TESMIN (Tesmin) in Homo sapiens

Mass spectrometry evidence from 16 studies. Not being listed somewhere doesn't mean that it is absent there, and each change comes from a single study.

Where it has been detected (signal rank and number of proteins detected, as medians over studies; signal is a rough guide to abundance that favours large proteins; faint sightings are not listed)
• ovarian tumor  no. 3100 of 8900 (1 study)
• SCaBER cells  no. 2500 of 5400 (1 study)
• SW480 cells  no. 4500 of 8500 (1 study)
• K562 cells  no. 4700 of 8200 (3 studies, 3600 to 5700)
• testis  no. 3900 of 5700 (1 study)
• iPSC-derived cardiomyocytes  no. 7500 of 11000 (1 study)

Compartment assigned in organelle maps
• nucleus  NCI-H2009 cells

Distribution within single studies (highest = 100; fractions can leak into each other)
• MCF7 cells 100, LCC2 cells 82, HCC1937 cells 79, HCC1569 cells 73, down to SK-BR-3 cells 41
• HCC1419 cells 100, T47D cells 86, MCF7 cells 78, MDA-MB-157 cells 68, down to CAL-51 cells 36
• HCC1599 cells 100, HCC1937 cells 78, MDA-MB-468 cells 67, MDA-MB-453 cells 62, down to BT-549 cells 29
• LC4-1 cells 100, NALL-1 cells 92, COG-LL-402h cells 89, A3 cells 67, down to COG-LL-356h cells 17

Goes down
• cysteine-free medium vs complete medium (24 h), in human HEK293T cells: 1.8× (n=4)
• 10-fold excess cysteine vs complete medium (24 h), in human HEK293T cells: 2.9× (n=4)
• RSL3 vs vehicle (DMSO), in human HT-1080 fibrosarcoma cells: 1.5× (n=3)
• IFN-γ (48 h) vs no IFN-γ, both with negative control siRNA, in human NCI-H1944 lung adenocarcinoma cells: 1.4× (n=3)
• RMC-7977 (168 h) vs DMSO, in human PANC-1 pancreatic cancer cells: 1.7× (n=3)

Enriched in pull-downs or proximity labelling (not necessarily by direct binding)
• PLK1-3HA pull-down vs control pull-down, in anti-HA pull-downs from human cultured cells arrested in mitosis with nocodazole and treated with BI-2536: quantified only in PLK1-3HA (n=6)